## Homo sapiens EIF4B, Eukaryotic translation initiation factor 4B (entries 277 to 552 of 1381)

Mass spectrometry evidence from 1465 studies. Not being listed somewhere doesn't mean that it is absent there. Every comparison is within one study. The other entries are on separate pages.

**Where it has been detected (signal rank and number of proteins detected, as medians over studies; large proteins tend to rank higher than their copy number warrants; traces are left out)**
A549 cells (Homo sapiens with Severe acute respiratory syndrome coronavirus 2)  rank 520 of 4100 (4 studies, 300 to 890)
OCI-AML3 cells  rank 520 of 4100 (3 studies, 380 to 1100)
JJN-3 cells  rank 750 of 8400 (1 study)
cerebral organoids  rank 640 of 6100 (7 studies, 340 to 3000)
breast  rank 630 of 5900 (3 studies, 570 to 2200)
NCI-H838 cells  rank 460 of 3100 (1 study)
NCI-H929 cells  rank 760 of 8500 (1 study)
bladder cancer cell lines  rank 580 of 4900 (1 study)
iPSC-derived myoblasts  rank 620 of 5700 (1 study)
blood outgrowth endothelial cells  rank 760 of 8300 (1 study)
nasal epithelium ALI culture  rank 540 of 4300 (1 study)
nasal epithelium ALI culture (Homo sapiens with Severe acute respiratory syndrome coronavirus 2)  rank 550 of 4300 (1 study)
HEK293 Flp-In cells  rank 770 of 8400 (1 study)
KG-1a cells  rank 650 of 6000 (1 study)
liver endothelial cells  rank 770 of 8400 (1 study)
SK-OV-3 cells  rank 560 of 4400 (4 studies, 310 to 1300)
HUVEC  rank 670 of 6300 (6 studies, 410 to 2000)
mammary xenograft tumor (Homo sapiens with Mus musculus)  rank 760 of 8100 (1 study)
ChiPS4 cells  rank 520 of 3900 (1 study)
Ramos cells  rank 570 of 4500 (5 studies, 240 to 610)
oral squamous cell carcinoma  rank 570 of 4600 (1 study)
A549 cells (Homo sapiens with Human adenovirus C serotype 5)  rank 640 of 5600 (1 study)
low-grade serous ovarian carcinoma cell lines  rank 630 of 5500 (1 study)
BEAS-2B cells  rank 430 of 2500 (3 studies, 340 to 1100)
OE33 cells  rank 580 of 4600 (2 studies, 380 to 780)
peripheral blood mononuclear cells  rank 660 of 5900 (5 studies, 400 to 1200)
gastric tumor tissue immune cells  rank 350 of 1600 (1 study)
urothelial tumoroids  rank 530 of 3800 (1 study)
OE19 cells  rank 490 of 3200 (1 study)
synovial fibroblasts  rank 550 of 4100 (2 studies, 130 to 970)
astrocytes (Homo sapiens with Severe acute respiratory syndrome coronavirus 2)  rank 650 of 5600 (1 study)
SK-N-SH cells (Homo sapiens with Severe acute respiratory syndrome coronavirus 2)  rank 600 of 4600 (1 study)
RERF-LC-KJ cells  rank 500 of 3300 (1 study)
451Lu cells  rank 550 of 4000 (1 study)
pluripotent stem cell-derived neurons  rank 560 of 4100 (1 study)
stem cell-derived cerebral organoids  rank 660 of 5600 (1 study)
HEK293T cells (Homo sapiens with Human immunodeficiency virus 1)  rank 250 of 800 (1 study)
aortic smooth muscle cells  rank 640 of 5300 (1 study)
neural stem cell spheroids  rank 460 of 2600 (1 study)
293T cells  rank 660 of 5400 (2 studies, 390 to 920)
olfactory mucosa  rank 520 of 3300 (1 study)
LM3 cells  rank 650 of 5300 (1 study)
fibroblasts  rank 680 of 5700 (6 studies, 260 to 1300)
iPSC-derived cardiomyocyte differentiation culture  rank 590 of 4400 (1 study)
cardiac endothelial cells  rank 830 of 8400 (1 study)
RPTEC/TERT1 cells  rank 520 of 3300 (2 studies, 380 to 660)
JHOC-5 cells  rank 750 of 6900 (2 studies, 420 to 1100)
RPE1 cells  rank 500 of 3000 (5 studies, 100 to 620)
ACHN cells  rank 530 of 3400 (1 study)
Hs 578T cells  rank 680 of 5600 (2 studies, 540 to 820)
HCA2 fibroblasts  rank 410 of 2000 (1 study)
tonsil  rank 650 of 5000 (1 study)
bone marrow stromal cells  rank 490 of 2800 (2 studies, 410 to 560)
brain microvascular endothelial cells  rank 650 of 4900 (5 studies, 500 to 830)
JSQ-3 cells  rank 530 of 3300 (1 study)
urothelial tumor cells  rank 570 of 3700 (1 study)
HCT-15 cells  rank 710 of 5900 (2 studies, 24 to 1400)
AsPC-1 cells  rank 590 of 4000 (3 studies, 510 to 600)
testis  rank 710 of 5700 (1 study)
HFF-1 cells  rank 640 of 4700 (4 studies, 470 to 1300)
rectal cancer  rank 600 of 4000 (1 study)
Jurkat cells  rank 710 of 5600 (19 studies, middle half 520 to 860)
MIA PaCa-2 cells  rank 680 of 5100 (13 studies, middle half 590 to 990)
LN-229 cells  rank 510 of 2900 (1 study)
cervical squamous cell carcinoma cells  rank 760 of 6300 (1 study)
dorsolateral prefrontal cortex  rank 510 of 2800 (1 study)
liver metastasis  rank 810 of 7000 (1 study)
endothelial colony forming cells  rank 880 of 8300 (1 study)
MDA-MB-231 cells  rank 620 of 4200 (39 studies, middle half 400 to 790)
NB4 cells  rank 680 of 4900 (2 studies, 310 to 1000)
H1792 cells  rank 520 of 2900 (1 study)
Calu-3 cells  rank 840 of 7400 (2 studies, 500 to 1200)
triple-negative breast cancer cells  rank 470 of 2300 (1 study)
hCMEC/D3 cells  rank 720 of 5500 (2 studies, 680 to 770)
SCC-25 cells  rank 560 of 3300 (1 study)
neuroepithelial stem cells  rank 560 of 3200 (1 study)
bone marrow mesenchymal stem cells  rank 740 of 5500 (2 studies, 550 to 920)
ovarian clear cell carcinoma cells  rank 780 of 6100 (1 study)
HFF-1 cells (Homo sapiens with Monkeypox virus)  rank 550 of 3000 (1 study)
LNCaP cells  rank 700 of 5000 (8 studies, middle half 660 to 1300)
medulloblastoma tumor  rank 910 of 8300 (1 study)
Ishikawa cells  rank 730 of 5400 (2 studies, 230 to 1200)
N/TERT keratinocytes  rank 690 of 4700 (1 study)
midbrain organoids  rank 670 of 4400 (2 studies, 540 to 800)
THP-1 cells (Homo sapiens with Semliki Forest virus)  rank 710 of 4900 (1 study)
ARPE-19 cells  rank 820 of 6600 (2 studies, 670 to 970)
Caco-2 cells  rank 710 of 4900 (6 studies, 370 to 1100)
HPNE cells  rank 710 of 4900 (1 study)
OMM2.5 cells  rank 590 of 3400 (1 study)
pheochromocytoma cells  rank 610 of 3600 (1 study)
SK-N-SH cells (Homo sapiens with Japanese encephalitis virus)  rank 580 of 3200 (1 study)
keratinocytes  rank 650 of 4100 (6 studies, 450 to 2000)
thyroid gland  rank 640 of 4000 (3 studies, 550 to 1800)
U251 cells  rank 750 of 5400 (3 studies, 560 to 1000)
activated CD4+ T cells  rank 600 of 3400 (1 study)
T cells  rank 630 of 3700 (7 studies, 230 to 890)
kidney tubules  rank 720 of 5000 (1 study)
HPAF-II cells  rank 640 of 3800 (2 studies, 610 to 660)
SK-N-SH cells (Homo sapiens with West Nile virus)  rank 590 of 3200 (1 study)
LNCaP-abl cells  rank 450 of 1900 (1 study)
TT cells  rank 940 of 8100 (1 study)
melanoma  rank 900 of 7300 (3 studies, 490 to 980)
H1688 cells  rank 490 of 2200 (1 study)
endothelial cells  rank 690 of 4300 (1 study)
UPMD2 cells  rank 600 of 3200 (1 study)
osteoblasts  rank 890 of 7100 (1 study)
blood serum  rank 390 of 1300 (1 study)
dermal microvascular endothelial cells  rank 870 of 6700 (2 studies, 370 to 1400)
CD8+ T cells  rank 520 of 2400 (4 studies, 270 to 910)
naive T cells  rank 780 of 5400 (1 study)
limbal epithelial stem cells  rank 680 of 4100 (1 study)
inner foreskin  rank 260 of 580 (1 study)
HPDE cells  rank 540 of 2500 (1 study)
Caki-1 cells  rank 500 of 2200 (3 studies, 200 to 640)
substantia nigra  rank 760 of 5000 (2 studies, 710 to 810)
astrocytes (Homo sapiens with Human immunodeficiency virus 1 with Severe acute respiratory syndrome coronavirus 2)  rank 800 of 5600 (1 study)
ovarian carcinoma  rank 720 of 4400 (1 study)
BE(2)-C cells  rank 800 of 5400 (2 studies, 660 to 940)
COR-L24 cells  rank 1000 of 8500 (1 study)
outer foreskin  rank 270 of 600 (1 study)
colon organoids  rank 630 of 3300 (3 studies, 420 to 900)
H292 cells  rank 450 of 1700 (1 study)
OVCAR-8 cells  rank 850 of 6000 (3 studies, 210 to 860)
786-O cells  rank 480 of 1900 (2 studies, 180 to 780)
frontal lobe  rank 590 of 3000 (1 study)
umbilical vein endothelial cells  rank 700 of 4100 (6 studies, 300 to 1100)
cancer-associated fibroblasts  rank 900 of 6700 (2 studies)
low-grade serous ovarian cancer cells  rank 640 of 3400 (1 study)
UPMM3 cells  rank 620 of 3200 (1 study)
Tig120 fibroblasts  rank 650 of 3500 (1 study)
MDA-MB-231-LM2 cells  rank 820 of 5600 (1 study)
Panc 10.05 cells  rank 820 of 5500 (1 study)
myoblasts  rank 570 of 2700 (2 studies, 470 to 680)
Patu-T cells  rank 580 of 2800 (1 study)
Calu-3 cells (Homo sapiens with Severe acute respiratory syndrome coronavirus 2)  rank 950 of 7400 (4 studies, 560 to 1800)
tumor interstitial fluid  rank 520 of 2200 (1 study)
IMR-32 cells  rank 620 of 3200 (1 study)
CD34+ hematopoietic stem/progenitor cells  rank 930 of 7000 (1 study)
cultured cancer cells  rank 1000 of 8300 (1 study)
THP-1 cells  rank 740 of 4400 (20 studies, middle half 490 to 940)
motor cortex  rank 610 of 3000 (1 study)
A431 cells  rank 870 of 6200 (4 studies, 320 to 2000)
H441 cells  rank 970 of 7600 (3 studies, 400 to 1000)
iPS cells  rank 650 of 3400 (5 studies, 330 to 840)
gastric tumor stroma  rank 440 of 1500 (1 study)
SW48 cells  rank 650 of 3400 (1 study)
CD4+CCR6+ T cells  rank 790 of 5000 (1 study)
lung airway cells  rank 430 of 1500 (1 study)
skull bone marrow  rank 740 of 4300 (1 study)
exocrine pancreas  rank 860 of 5800 (2 studies, 640 to 1100)
kidney tubular epithelial cells  rank 1100 of 9200 (1 study)
KCNR cells  rank 1100 of 8700 (1 study)
platelets  rank 630 of 3100 (5 studies, 360 to 780)
astrocytes  rank 710 of 4000 (3 studies, 700 to 870)
Flp-In 293 cells  rank 990 of 7700 (1 study)
NT2-D1 cells  rank 780 of 4800 (1 study)
HL-60 cells  rank 830 of 5400 (5 studies, 590 to 940)
3D bone model  rank 660 of 3300 (1 study)
dermal lymphatic endothelial cells  rank 780 of 4600 (1 study)
DKFZ-BT40 cells  rank 860 of 5600 (1 study)
naive pluripotent stem cells  rank 750 of 4300 (1 study)
Mast97 cells  rank 1100 of 8700 (1 study)
embryo  rank 400 of 1200 (1 study)
glioblastoma cells  rank 690 of 3600 (7 studies, 360 to 1500)
WPMY-1 cells  rank 640 of 3100 (1 study)
iPSC-derived neurons  rank 950 of 6800 (6 studies, 290 to 1600)
PL45 cells  rank 580 of 2500 (1 study)
olfactory neuroepithelial cells  rank 630 of 2900 (1 study)
SK-N-SH cells  rank 670 of 3300 (1 study)
HMEC-1 cells  rank 670 of 3300 (1 study)
induced regulatory T cells  rank 690 of 3500 (1 study)
dental pulp stem cells  rank 770 of 4400 (1 study)
trophectoderm stem cells  rank 640 of 3000 (1 study)
ECRF24 cells  rank 670 of 3300 (1 study)
HK-2 cells  rank 800 of 4600 (2 studies, 400 to 1200)
blastocyst  rank 900 of 5800 (1 study)
duodenum  rank 400 of 1200 (1 study)
HSC-6 cells  rank 670 of 3200 (1 study)
HSB-2 cells  rank 680 of 3300 (1 study)
92-1 cells  rank 640 of 2900 (1 study)
patient-derived glioblastoma cells  rank 760 of 4100 (1 study)
MCF10A cells  rank 690 of 3400 (11 studies, middle half 610 to 910)
OCI-AML2 cells  rank 860 of 5200 (2 studies, 420 to 1300)
medulloblastoma  rank 1000 of 7700 (2 studies, 890 to 1200)
epidermis of skin equivalent  rank 720 of 3700 (1 study)
A673 cells  rank 920 of 5900 (2 studies, 840 to 1000)
CD8+ CAR-T cells  rank 950 of 6400 (1 study)
maternal-fetal contact region  rank 420 of 1200 (1 study)
THP-1 macrophages (Homo sapiens with Vaccinia virus)  rank 1000 of 7200 (1 study)
HEK293T cells (Homo sapiens with Human immunodeficiency virus 2)  rank 340 of 820 (1 study)
MOLM-13 cells  rank 830 of 4800 (4 studies, 500 to 1700)
CCRF-CEM cells  rank 730 of 3600 (1 study)
iPSC-derived cortical neurons  rank 890 of 5500 (2 studies, 800 to 980)
SNU-387 cells  rank 960 of 6300 (2 studies, 610 to 1300)
pancreatic ductal adenocarcinoma cells  rank 460 of 1400 (1 study)
cholangiocytes  rank 1100 of 7500 (1 study)
N/TERT-1 keratinocytes  rank 1000 of 6900 (1 study)
iPSC-derived podocytes  rank 710 of 3400 (1 study)
cerebral cortex  rank 900 of 5500 (5 studies, 380 to 1200)
mesangial cells  rank 1000 of 6800 (1 study)
ALL-SIL cells  rank 700 of 3300 (1 study)
ventricular zone  rank 620 of 2600 (1 study)
C1R cells  rank 580 of 2200 (1 study)
foreskin fibroblasts  rank 680 of 3000 (3 studies, 240 to 1200)
MAST109 cells  rank 1200 of 8700 (1 study)
MKN cells  rank 580 of 2200 (1 study)
OMM2.3 cells  rank 710 of 3300 (1 study)
mesenchymal stem cells  rank 860 of 4800 (4 studies, 120 to 1700)
P12-ICHIKAWA cells  rank 720 of 3300 (1 study)
HFF-1 cells (Homo sapiens with Human betaherpesvirus 5)  rank 890 of 5100 (1 study)
NCI-H1650 cells  rank 720 of 3300 (1 study)
pancreas  rank 750 of 3600 (6 studies, 270 to 1100)
RPMI-8226 cells  rank 880 of 4900 (3 studies, 490 to 1400)
CD34+ bone marrow cells  rank 810 of 4100 (1 study)
ACH-3P cells  rank 650 of 2600 (1 study)
intestinal organoid monolayers (Homo sapiens with microbial community)  rank 1000 of 6300 (1 study)
Caki-2 cells  rank 590 of 2100 (2 studies, 460 to 710)
iPSC-derived dopaminergic neurons  rank 1200 of 8800 (1 study)
nasal secretions  rank 480 of 1400 (1 study)
primary hepatocytes  rank 910 of 4900 (3 studies, 810 to 1200)
LOUCY cells  rank 780 of 3600 (1 study)
iPSC-derived neuronal cells  rank 1100 of 7600 (1 study)
CD4+ T cells  rank 930 of 5200 (4 studies, 190 to 1600)
2102Ep cells  rank 740 of 3200 (1 study)
A1847 cells  rank 860 of 4400 (1 study)
epidermis  rank 620 of 2300 (3 studies, 390 to 710)
PEER cells  rank 760 of 3400 (1 study)
HFE145 cells  rank 640 of 2400 (1 study)
spleen  rank 740 of 3200 (1 study)
prostate cancer organoids  rank 1100 of 7100 (1 study)
coronary artery endothelial cells  rank 820 of 3900 (4 studies, 660 to 920)
brainstem organoids  rank 720 of 3000 (1 study)
kidney cortex  rank 740 of 3100 (3 studies, 120 to 1500)
esophageal epithelium  rank 660 of 2500 (1 study)
MOLT-16 cells  rank 760 of 3400 (1 study)
umbilical cord blood  rank 620 of 2200 (1 study)
ES-2 cells  rank 920 of 4800 (1 study)
bone marrow leukemic blasts  rank 620 of 2200 (1 study)
pancreatic cancer cells  rank 1000 of 6300 (3 studies, 340 to 1500)
hippocampus  rank 860 of 4200 (3 studies, 640 to 1800)
HCC38 cells  rank 410 of 960 (1 study)
dermal fibroblasts  rank 980 of 5300 (10 studies, middle half 870 to 1200)
reticulocytes  rank 460 of 1200 (1 study)
NIH:OVCAR-3 cells  rank 940 of 4900 (1 study)
bone marrow mesenchymal stromal cells  rank 940 of 4800 (2 studies, 740 to 1100)
glomeruli  rank 850 of 4000 (2 studies, 580 to 1100)
OSU-CLL cells  rank 390 of 840 (1 study)
enteroids  rank 1100 of 6300 (1 study)
Burkitt lymphoma tumor  rank 940 of 4900 (1 study)
memory T cells  rank 1000 of 5500 (1 study)
colorectal adenoma  rank 980 of 5200 (2 studies, 570 to 1400)
HPB-ALL cells  rank 770 of 3200 (1 study)
U-87 MG cells  rank 980 of 5200 (4 studies, 370 to 1600)
head and neck squamous cell carcinoma tumor  rank 1300 of 9200 (1 study)
pelvis bone marrow  rank 1000 of 5500 (1 study)
monocytes  rank 750 of 3000 (3 studies, 370 to 770)
thyroid  rank 610 of 1900 (1 study)
granulosa cells  rank 880 of 4000 (4 studies, 720 to 1700)
thymus  rank 770 of 3100 (1 study)
monocyte-derived macrophages  rank 920 of 4300 (9 studies, middle half 590 to 1400)
RMG-1 cells  rank 700 of 2500 (1 study)
neuroblastoma cells  rank 550 of 1600 (3 studies, 210 to 640)
BT-20 cells  rank 1100 of 6000 (2 studies, 860 to 1300)
cortical neurons  rank 650 of 2200 (1 study)
SK-MEL-239 cells  rank 960 of 4700 (1 study)
MRC-5 cells  rank 690 of 2400 (2 studies, 500 to 870)
pancreatic tumor  rank 1000 of 5100 (4 studies, 540 to 1300)
OECM-1 cells  rank 1100 of 6700 (1 study)
conventional CD4+ T cells  rank 770 of 3000 (1 study)
BPH1 cells  rank 560 of 1600 (1 study)
WI-38 cells  rank 710 of 2500 (1 study)
trophoblast stem cells  rank 1000 of 5200 (2 studies, 460 to 1600)
lung microvascular endothelial cells  rank 960 of 4600 (1 study)
prostate tumor xenograft  rank 550 of 1500 (1 study)
MKN45 cells  rank 700 of 2400 (1 study)
liver spheroids  rank 870 of 3700 (2 studies, 800 to 930)